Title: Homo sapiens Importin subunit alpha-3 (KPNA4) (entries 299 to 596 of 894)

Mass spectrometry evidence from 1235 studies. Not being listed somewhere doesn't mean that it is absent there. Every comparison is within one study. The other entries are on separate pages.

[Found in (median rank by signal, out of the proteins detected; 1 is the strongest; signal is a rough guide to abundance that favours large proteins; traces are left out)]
RKO cells; #1400 of 5600 (8 studies, middle half 1100 to 2200)
lentoid bodies; #1700 of 8700 (1 study)
A1847 cells; #1200 of 4400 (1 study)
HUVEC; #1400 of 6300 (6 studies, 880 to 2900)
SK-N-BE(2) cells (Homo sapiens with Human alphaherpesvirus 3); #1400 of 5600 (1 study)
EOL-1 cells; #1400 of 5900 (1 study)
SCC-25 cells; #1100 of 3300 (1 study)
RPMI-8226 cells; #1500 of 6200 (2 studies, 850 to 2100)
A-498 cells; #1400 of 5300 (2 studies, 890 to 1800)
retinal pigment epithelium; #1600 of 7100 (1 study)
92-1 cells; #1000 of 2900 (1 study)
HEK293T cells; #1400 of 5600 (38 studies, middle half 1100 to 1800)
ARPE-19 cells; #1500 of 6600 (2 studies)
Caco-2 cells; #1300 of 4900 (6 studies, 1200 to 1800)
A549 cells (Homo sapiens with Influenza A virus); #1600 of 7100 (4 studies, 1200 to 2500)
lymphoblastoid cells; #1100 of 3600 (2 studies, 990 to 1300)
HPDE cells; #940 of 2500 (1 study)
Capan-2 cells; #920 of 2400 (3 studies, 770 to 1500)
SK-N-BE(2)-C cells; #1300 of 4700 (1 study)
red blood cells; #540 of 840 (1 study)
coronary artery smooth muscle cells; #1100 of 3600 (2 studies, 960 to 1300)
H1792 cells; #1000 of 2900 (1 study)
left ventricle; #1300 of 5000 (5 studies, 1000 to 1700)
HPNE cells; #1300 of 4900 (1 study)
THP-1 cells; #1300 of 4800 (17 studies, middle half 1100 to 2300)
HPAF-II cells; #1200 of 3800 (2 studies, 880 to 1500)
SH-SY5Y cells; #1600 of 7300 (14 studies, middle half 1100 to 2400)
skeletal muscle myotubes; #1100 of 3400 (2 studies, 970 to 1300)
MO3.13 cells; #950 of 2400 (2 studies, 750 to 1200)
podocytes; #1000 of 2700 (2 studies, 940 to 1100)
MEG-01 cells; #1700 of 7300 (2 studies, 960 to 2400)
double-positive cells; #1500 of 5800 (1 study)
embryonic stem cells; #1600 of 7200 (5 studies, 670 to 3000)
myotubes; #1200 of 3700 (2 studies, 1100 to 1300)
LNCaP cells; #1400 of 5000 (8 studies, middle half 1100 to 2100)
WI-38 cells; #980 of 2500 (1 study)
TEX cells; #1600 of 6800 (1 study)
Ramos cells; #1300 of 4500 (5 studies, 840 to 1600)
cytotrophoblast progenitor cells; #1100 of 2900 (1 study)
MOLT-16 cells; #1100 of 3400 (1 study)
LN-229 cells; #870 of 2000 (2 studies, 380 to 1400)
PLB-985 cells; #1500 of 5900 (1 study)
A375 cells; #1500 of 5800 (15 studies, middle half 920 to 2100)
heart left ventricle; #1500 of 5500 (3 studies, 1300 to 1600)
sperm; #1400 of 5000 (5 studies, 1100 to 1800)
pancreatic duct-like organoids; #1400 of 5200 (2 studies, 980 to 1900)
SNU-475 cells; #630 of 1000 (1 study)
HSC-6 cells; #1100 of 3200 (1 study)
JSQ-3 cells; #1100 of 3300 (1 study)
synovial fibroblasts; #1500 of 6000 (1 study)
soleus muscle; #1400 of 4700 (2 studies, 1300 to 1400)
brain microvascular endothelial cells; #1400 of 4900 (5 studies, 960 to 1900)
MRC-5 cells (Homo sapiens with Simian adenovirus Y25 with Severe acute respiratory syndrome coronavirus 2); #1500 of 5900 (1 study)
RD cells (Homo sapiens with Enterovirus A71); #1000 of 2600 (1 study)
subcutaneous adipose tissue; #1100 of 3100 (4 studies, 950 to 2800)
skin; #1200 of 3400 (7 studies, 1100 to 2400)
gingival fibroblasts (Homo sapiens with Human alphaherpesvirus 1); #1400 of 5200 (1 study)
786-O cells; #810 of 1600 (3 studies, 280 to 1100)
PL45 cells; #1000 of 2500 (1 study)
iPSC-derived endothelial cells; #1700 of 6700 (1 study)
dermal fibroblasts; #1500 of 5300 (10 studies, middle half 1300 to 2300)
low-grade serous ovarian carcinoma cell lines; #1500 of 5500 (1 study)
blood; #1200 of 3400 (1 study)
HPB-ALL cells; #1200 of 3200 (1 study)
endothelial colony forming cells; #1800 of 8300 (1 study)
epidermal keratinocytes; #930 of 2100 (2 studies, 850 to 1000)
UPMM3 cells; #1200 of 3200 (1 study)
VCaP cells; #1600 of 6300 (2 studies, 1300 to 1900)
TIG-3 cells; #1700 of 6700 (1 study)
ME-1 cells; #1600 of 5800 (1 study)
Jurkat cells; #1500 of 5600 (19 studies, middle half 970 to 1900)
neural progenitor cells; #1600 of 5700 (5 studies, 630 to 2000)
Patu-T cells; #1100 of 2800 (1 study)
LX-2 cells; #1800 of 7300 (2 studies, 1700 to 1800)
premotor cortex; #1300 of 3700 (1 study)
menstrual blood-derived mesenchymal stem cells; #740 of 1300 (1 study)
Hs 766T cells; #1000 of 2400 (2 studies, 760 to 1300)
right atrial appendage; #1300 of 3900 (1 study)
HSMM-C3 cells; #1300 of 4100 (1 study)
SKM-1 cells; #1600 of 6000 (1 study)
hepatic stellate cells; #1700 of 6400 (1 study)
AsPC-1 cells; #1300 of 4000 (3 studies, 990 to 1400)
RH36 cells; #1400 of 4300 (1 study)
SKOV3-IP1 cells; #1700 of 6300 (1 study)
HBLAK cells; #1000 of 2400 (1 study)
2-cell embryo; #1600 of 6100 (1 study)
SUM159PT cells; #1600 of 5600 (5 studies, 860 to 1900)
glioblastoma cells; #1700 of 6400 (5 studies, 1100 to 2900)
SK-OV-3 cells; #1400 of 4400 (4 studies, 740 to 2200)
H226 cells; #1200 of 3100 (1 study)
breast; #1400 of 4200 (2 studies, 1300 to 1500)
LUHMES cells; #1400 of 4700 (2 studies, 920 to 2000)
NIH:OVCAR-3 cells; #1500 of 4900 (1 study)
MCF-7 cells; #1400 of 4700 (29 studies, middle half 1000 to 2100)
MV4-11 cells; #1700 of 6300 (6 studies, 1100 to 3200)
SET-2 cells; #1600 of 5900 (1 study)
colon submucosa/wall; #1200 of 3000 (1 study)
platelets; #1300 of 3500 (5 studies, 1100 to 2300)
OVCAR-8 cells; #1700 of 6300 (2 studies, 1400 to 2000)
infrarenal aorta; #1000 of 2300 (1 study)
coronary artery endothelial cells; #1300 of 3900 (4 studies, 860 to 1400)
neurons; #1600 of 5800 (1 study)
PEO1 cells; #1700 of 6300 (1 study)
2102Ep cells; #1200 of 3200 (1 study)
KG-1a cells; #1700 of 6000 (1 study)
left ventricle myocardium; #1100 of 2700 (2 studies, 680 to 1600)
transplanted colon organoids; #1500 of 4700 (1 study)
tumor-associated macrophages; #1500 of 4700 (2 studies, 1200 to 1700)
NUGC cells; #1000 of 2200 (1 study)
WM-266-4 cells; #1100 of 2500 (1 study)
iPSC-derived cortical neurons; #1600 of 5500 (2 studies, 1300 to 1900)
HFE cells; #880 of 1700 (1 study)
N/TERT-1 keratinocytes; #1800 of 6900 (1 study)
SD-1 cells; #1600 of 5700 (1 study)
AC16 cells; #1700 of 6500 (2 studies, 1700 to 1800)
HepG2 cells; #1700 of 6400 (18 studies, middle half 1300 to 2600)
UPMM2 cells; #1200 of 3000 (1 study)
GSC456 glioblastoma stem cells; #1800 of 7000 (1 study)
paraganglioma; #1300 of 3500 (1 study)
HCT116 cells; #1600 of 5100 (34 studies, middle half 1100 to 2500)
HEL cells; #1600 of 5500 (1 study)
JHOC-5 cells; #1800 of 6900 (2 studies, 1200 to 2500)
LS1034 cells; #2000 of 7900 (1 study)
low-density neutrophils; #1300 of 3200 (1 study)
A549 cells (Homo sapiens with Simian adenovirus Y25 with Severe acute respiratory syndrome coronavirus 2); #1800 of 6400 (1 study)
Purkinje cells; #1300 of 3400 (1 study)
MCF7-TR cells; #1200 of 3100 (1 study)
umbilical cord blood; #1000 of 2200 (1 study)
lung adenocarcinoma cells; #1900 of 7100 (2 studies, 1300 to 2500)
adrenal medulla; #1100 of 2400 (1 study)
trophectoderm stem cells; #1200 of 3000 (1 study)
OCI-AML2 cells; #1600 of 5200 (2 studies, 1200 to 2100)
patient-derived tumoroids; #1800 of 6600 (1 study)
luminal progenitor cells; #1700 of 5800 (1 study)
22Rv1 cells; #1600 of 5100 (8 studies, middle half 1100 to 2000)
dermis; #1100 of 2500 (2 studies, 920 to 1300)
MRC-5 cells; #1600 of 4700 (2 studies, 1400 to 1700)
embryoid bodies; #1900 of 7200 (1 study)
PANC-1 and stellate cell co-culture; #1100 of 2200 (1 study)
BPH1 cells; #910 of 1600 (1 study)
fibroblasts (Homo sapiens with human cytomegalovirus); #1900 of 6600 (1 study)
RD cells; #2000 of 7700 (2 studies, 1300 to 2700)
Calu-3 cells; #2000 of 7400 (2 studies, 1600 to 2300)
BT-474 cells; #1800 of 5800 (4 studies, 790 to 2600)
BEAS-2B cells; #1700 of 5100 (2 studies, 1200 to 2200)
induced neurons; #1900 of 6700 (4 studies, 1100 to 2400)
teratoma; #1400 of 3400 (1 study)
visceral adipose tissue; #1100 of 2400 (2 studies, 1100 to 1200)
esophagus; #1200 of 2800 (4 studies, 510 to 2200)
KM12SM cells; #1900 of 6700 (1 study)
HT-29 cells; #2100 of 7500 (5 studies, 960 to 3500)
CFPAC-1 cells; #1100 of 2200 (2 studies, 920 to 1300)
SQ20B cells; #1400 of 3200 (1 study)
cancer cell lines; #2000 of 6900 (2 studies, 1700 to 2300)
dermal lymphatic endothelial cells; #1600 of 4600 (1 study)
trophoblast stem cells; #1700 of 5200 (2 studies, 1400 to 2000)
MKN cells; #1100 of 2200 (1 study)
pluripotent stem cells; #1800 of 5600 (1 study)
PNT1A cells; #1800 of 5300 (1 study)
urinary bladder; #1600 of 4600 (1 study)
intestinal organoid monolayers (Homo sapiens with microbial community); #1900 of 6300 (1 study)
induced hepatocytes; #1800 of 5900 (1 study)
HFF cells infected with parasites (Toxoplasma gondii with Homo sapiens); #1500 of 4000 (1 study)
SUP-T1 cells; #1300 of 3100 (1 study)
H292 cells; #990 of 1700 (1 study)
breast tumor; #1500 of 3700 (4 studies, 1300 to 2100)
CD8+ T cell clones; #1300 of 2800 (1 study)
kidney organoids; #1500 of 3800 (2 studies, 1400 to 1600)
oral squamous cell carcinoma tissue; #1000 of 1700 (1 study)
olfactory neuroepithelial cells; #1300 of 2900 (1 study)
femoral artery; #1500 of 3600 (1 study)
SNU-387 cells; #2000 of 6300 (2 studies, 1600 to 2300)
Caco-2 cells (Homo sapiens with Severe acute respiratory syndrome coronavirus 2); #1800 of 5100 (4 studies, 1500 to 2200)
T47D cells; #1600 of 4300 (8 studies, middle half 1200 to 2100)
activated CD4+ T cells; #1500 of 3400 (1 study)
bone marrow mesenchymal stromal cells; #1700 of 4800 (2 studies, 1400 to 2100)
AGS cells; #1800 of 5300 (3 studies, 1600 to 2400)
liver sinusoidal endothelial cells; #2100 of 6800 (1 study)
neuroblastoma cells; #1500 of 3800 (1 study)
MDA-MB-231 cells; #1700 of 4700 (34 studies, middle half 1200 to 2200)
MUTZ-3 cells; #1600 of 4200 (1 study)
iPSC-derived neural cells; #2300 of 8300 (1 study)
LN-18 cells; #1200 of 2300 (1 study)
leukemic stem/progenitor cells; #2200 of 7800 (1 study)
granulosa cells; #1600 of 4000 (4 studies, 1000 to 2300)
Huh7 cells; #2100 of 7200 (11 studies, middle half 1300 to 2500)
bile duct; #1700 of 4600 (1 study)
skin mast cells; #1400 of 2900 (1 study)
thymus; #1400 of 3100 (1 study)
induced regulatory T cells; #1500 of 3500 (1 study)
ChiPS4 cells; #1600 of 3900 (1 study)
OCI cells; #1400 of 2900 (1 study)
UPMD2 cells; #1400 of 3200 (1 study)
RC-K8 cells; #2300 of 7800 (1 study)
SK-MEL-2 cells; #2100 of 6600 (1 study)
mammary epithelial and breast cancer cell lines; #1700 of 4300 (1 study)
HFFF-TERT fibroblasts; #2100 of 6900 (2 studies, 1400 to 2900)
BT-549 cells; #2200 of 7000 (3 studies, 1700 to 2600)
lung tumor; #1800 of 4700 (5 studies, 800 to 4300)
triple-negative breast cancer cells; #1200 of 2300 (1 study)
HFFF-TERT fibroblasts (Homo sapiens with Vaccinia virus); #2200 of 6900 (2 studies, 1400 to 2900)
perirhinal cortex; #1800 of 4900 (1 study)
oral squamous cell carcinoma; #1800 of 4600 (1 study)
bronchoalveolar lavage fluid; #1800 of 4600 (1 study)
ES-2 cells; #1800 of 4800 (1 study)
cholangiocytes; #2300 of 7500 (1 study)
neutrophils; #1500 of 3200 (3 studies, 1400 to 1600)
NCI-H929 cells; #2400 of 8500 (1 study)
frontal cortex; #1700 of 4100 (3 studies, 1600 to 2100)
Kasumi-1 cells; #1800 of 4500 (3 studies, 1400 to 2600)
adipose tissue mast cells; #1400 of 3000 (1 study)
KM12C cells; #2200 of 6800 (1 study)
T-REx-293 cells; #2200 of 7100 (2 studies, 1900 to 2500)
lung; #1500 of 3400 (9 studies, middle half 1500 to 2300)
thoracic aorta; #2200 of 6800 (1 study)
placenta; #1200 of 2100 (2 studies, 810 to 1600)
type 2 skeletal muscle fibers; #1200 of 1900 (1 study)
DAOY cells; #2000 of 5900 (2 studies, 990 to 3100)
iPSC-derived macrophages; #1800 of 4500 (4 studies, 1400 to 3100)
A2780 cells; #2300 of 7300 (3 studies, 1300 to 3200)
internal thoracic artery endothelial cells; #1500 of 3000 (1 study)
metastatic pancreatic ductal adenocarcinoma tumor; #2200 of 7000 (1 study)
epidermis; #1300 of 2400 (2 studies, 1100 to 1600)
1BR3-hTERT cells; #2300 of 7400 (1 study)
type 1 skeletal muscle fibers; #1200 of 1900 (1 study)
MCF10A cells; #2100 of 6300 (7 studies, 1200 to 3500)
THP-1 macrophages (Homo sapiens with Vaccinia virus); #2300 of 7200 (1 study)
primary hepatocytes; #2000 of 5400 (2 studies, 1900 to 2100)
entorhinal cortex; #1900 of 4800 (1 study)
macrophages; #1600 of 3600 (2 studies)
AML cells; #2100 of 5800 (4 studies, 1500 to 3200)
BE(2)-C cells; #2000 of 5400 (2 studies, 1600 to 2400)
midbrain organoids; #1800 of 4400 (2 studies, 910 to 2700)
skin-derived mast cells; #1700 of 4100 (1 study)
monocytes; #1500 of 3000 (3 studies, 1200 to 2000)
colorectal tumor; #2000 of 5100 (4 studies, 950 to 3700)
CA1 region of hippocampus; #2000 of 5300 (1 study)
MDA-MB-436 cells; #1100 of 1600 (1 study)
fibroblasts; #2100 of 5700 (6 studies, 840 to 4500)
intrahepatic cholangiocarcinoma cell lines; #1400 of 2700 (1 study)
H460 cells; #1500 of 3000 (1 study)
SK-HEP-1 cells; #1700 of 3600 (1 study)
colon; #1800 of 4400 (6 studies, 1300 to 3300)
left atrial appendage; #1300 of 2200 (1 study)
blood platelets; #1200 of 1900 (1 study)
KM12L4a cells; #2100 of 5600 (1 study)
colorectal adenoma; #2000 of 5200 (2 studies, 1400 to 2600)
HCA2 fibroblasts; #1200 of 2000 (1 study)
pheochromocytoma cells; #1700 of 3600 (1 study)
germinal vesicle oocytes; #2200 of 6000 (1 study)
sputum; #1300 of 2200 (2 studies, 1200 to 1500)
cerebral cortex; #2100 of 5500 (4 studies, 1800 to 3100)
head and neck squamous cell carcinoma tumor; #2700 of 9200 (1 study)
NCI-H1568 cells; #2400 of 7200 (1 study)
HFE145 cells; #1400 of 2400 (1 study)
MDA-MB-231-LM2 cells; #2100 of 5600 (1 study)
U1 cells (Homo sapiens with Human immunodeficiency virus 1); #2300 of 6400 (1 study)
BT-20 cells; #2200 of 6000 (2 studies, 1800 to 2600)
placental villi; #1600 of 3200 (1 study)
HCT-15 cells; #2200 of 5900 (2 studies, 2000 to 2400)
HCC1937 cells; #1800 of 4100 (1 study)
pancreatic tumor; #2500 of 7600 (3 studies, 1700 to 3400)
hippocampus; #1900 of 4200 (3 studies, 1100 to 2200)
dentate gyrus; #2000 of 4900 (1 study)
placental villi (Homo sapiens with Zika virus); #1600 of 3200 (1 study)
T24 cells; #2200 of 5700 (3 studies, 610 to 2500)
U937 cells; #2100 of 5400 (6 studies, 1300 to 2700)
tumor interstitial fluid; #1400 of 2200 (1 study)
peripheral blood mononuclear cells; #2300 of 6300 (3 studies, 2000 to 3700)
293T cells; #2100 of 5400 (2 studies, 1400 to 2900)
SF188 cells; #1500 of 2800 (1 study)
CuFi-5 cells; #1800 of 3700 (1 study)
cerebellum; #1800 of 3800 (3 studies, 1400 to 2100)
bone marrow plasma cells; #2100 of 4900 (2 studies, 2000 to 2100)
iPSC-derived podocytes; #1700 of 3400 (1 study)
NCI-H292 cells; #1300 of 2000 (1 study)
pancreatic islets; #2100 of 5200 (2 studies, 2100 to 2200)
H1944 cells; #1500 of 2700 (1 study)
iPSC-derived dopaminergic neurons; #2700 of 8800 (1 study)
anus; #1500 of 2600 (1 study)
JJN-3 cells; #2700 of 8400 (1 study)
NCI-H2030 cells; #2200 of 5600 (2 studies, 1000 to 3400)
monocyte-derived dendritic cells; #1400 of 2100 (1 study)
white matter; #1900 of 4100 (2 studies, 980 to 2800)
thrombus; #1400 of 2300 (1 study)
skin tumor; #2400 of 6500 (1 study)
prostate cancer organoids; #2500 of 7100 (1 study)
ACH-3P cells; #1500 of 2600 (1 study)
heart; #1800 of 3500 (4 studies, 960 to 3100)
pancreatic stroma; #1300 of 2000 (1 study)
Expi293F cells; #1700 of 3400 (1 study)
ileum; #1800 of 3500 (1 study)
blood neutrophils; #1900 of 4000 (6 studies, 1400 to 2800)
adipocytes; #1800 of 3700 (2 studies, 980 to 2700)
HLE-B3 cells; #2000 of 4600 (1 study)
endometrium; #1900 of 4000 (1 study)
OPM-2 cells; #2700 of 8100 (1 study)
ascending colon; #1400 of 2300 (1 study)